LOC123093467 cysteine--tRNA ligase, Triticum aestivum

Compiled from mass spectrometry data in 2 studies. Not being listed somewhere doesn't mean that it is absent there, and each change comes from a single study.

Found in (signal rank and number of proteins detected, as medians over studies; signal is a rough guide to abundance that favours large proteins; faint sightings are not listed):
  leaf — no. 1700 of 4100 (1 study)
  root — no. 2800 of 6100 (1 study)

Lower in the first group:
  drought (20% PEG-6000, 8 days) vs control [leaves of hydroponically grown wheat seedlings (cultivar Leningradskaya 6)]: 1.4× (n=3)